## Saccharomyces cerevisiae PSD1 (Phosphatidylserine decarboxylase proenzyme 1, mitochondrial)

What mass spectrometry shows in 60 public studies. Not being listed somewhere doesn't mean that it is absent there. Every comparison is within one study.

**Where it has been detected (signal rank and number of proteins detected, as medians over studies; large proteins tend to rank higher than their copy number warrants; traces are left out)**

- cultured cells  rank 1800 of 3700 (42 studies, middle half 1400 to 2100)
- meiotic cells  rank 1800 of 2600 (1 study)

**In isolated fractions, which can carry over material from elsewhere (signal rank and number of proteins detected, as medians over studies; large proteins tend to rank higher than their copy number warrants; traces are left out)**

- cultured cells, ER membranes, Elo3 immunoisolation  rank 290 of 2100 (1 study)
- cultured cells, mitochondria  rank 480 of 2700 (6 studies, 260 to 770)
- cultured cells, ER membranes, Rtn1 immunoisolation  rank 390 of 1600 (1 study)
- cultured cells, vacuolar membrane  rank 520 of 2600 (1 study)
- cultured cells, carbonate-washed membranes  rank 620 of 2900 (1 study)
- cultured cells, 3,000 g pellet  rank 780 of 3900 (1 study)
- cultured cells, 1,000 g pellet  rank 900 of 3900 (1 study)

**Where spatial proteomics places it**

- mitochondrion  yeast cells

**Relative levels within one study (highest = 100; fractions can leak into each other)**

- fractions of cultured cells: ER membranes, Rtn1 immunoisolation 100, carbonate-washed membranes 39, crude membranes 17, whole 11
- fractions of cultured cells: 3,000 g pellet 100, 1,000 g pellet 84, 6,000 g pellet 44, 12,000 g pellet 10, down to 24,000 g pellet 1

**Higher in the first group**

- two-compartment scale-down system with glucose gradients vs single well-mixed chemostat — glucose-limited chemostat cultures of Saccharomyces cerevisiae CEN.PK113-7D — 1.9x (n=18)
- PSD1 overexpression import stress vs no stress — whole-cell lysates of W303 yeast expressing V5-Pdr3 — 46x (n=3)

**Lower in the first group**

- ups1Δ vs wild type — Saccharomyces cerevisiae cells grown in synthetic complete glucose medium — 2.3x (n=4)
- desiccated and rehydrated soluble fraction vs total lysate — clarified lysate of Saccharomyces cerevisiae BY4742 cells from log-phase culture — 4.7x (n=3)
- prior heat shock vs no heat shock, 1 h glucose starvation — haploid Saccharomyces cerevisiae cells grown in SCD medium — 1.6x (n=4)
- prior heat shock vs no heat shock, 20 h glucose starvation — haploid Saccharomyces cerevisiae cells grown in SCD medium — 1.6x (n=4)
- 37 °C vs 23 °C in wild type — mitochondria isolated from Saccharomyces cerevisiae YPH499 cells — 2.1x (n=4)

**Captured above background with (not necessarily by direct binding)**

- His-Hsc82 pull-down vs untagged strain pull-down — cobalt-affinity pull-downs from UV-irradiated Saccharomyces cerevisiae W303 cells — quantified only in His-Hsc82 WT (n=3)
- Mic60-PA pull-down vs untagged wild-type control — Protein A affinity purifications from Saccharomyces cerevisiae mitochondria — 9.6x (n=4)
- Psd1-His vs untagged wild type — Psd1-His containing complexes from mitochondria of Saccharomyces cerevisiae — 84x (n=4)
- intermembrane space APEX vs no APEX, wild type — streptavidin pull-downs of biotinylated proteins from isolated mitochondria of Saccharomyces cerevisiae — 6.4x (n=4)
- Aim11-HA pull-down vs empty vector — anti-HA immunoprecipitates from isolated mitochondria of Saccharomyces cerevisiae — quantified only in Aim11-HA (n=2)

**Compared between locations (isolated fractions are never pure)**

- Elo3-isolated ER membranes vs whole cell lysate — Saccharomyces cerevisiae cells expressing Elo3 bait grown in SCD complete medium — 10x higher (n=3)
- Rtn1-isolated ER membranes vs whole cell lysate — Saccharomyces cerevisiae cells expressing Rtn1 bait grown in SCD complete medium — 9.5x higher (n=3)

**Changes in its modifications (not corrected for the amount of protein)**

- S251 and/or S254 phosphorylation (P39006): nitrogen starvation vs exponential growth, wild type — Saccharomyces cerevisiae wild-type cells grown in synthetic dextrose complete medium — 2.3x lower (n=6)
- S253 phosphorylation (P39006): rim15 deletion vs wild type, both treated with rapamycin for 1 h — Saccharomyces cerevisiae cells grown in synthetic dextrose complete medium — 3.4x lower (n=3)
- S253 phosphorylation (P39006): nitrogen starvation vs exponential growth, wild type — Saccharomyces cerevisiae wild-type cells grown in synthetic dextrose complete medium — 3x lower (n=6)
- S56 phosphorylation (P39006): nitrogen starvation vs exponential growth, wild type — Saccharomyces cerevisiae wild-type cells grown in synthetic dextrose complete medium — 2.2x lower (n=6)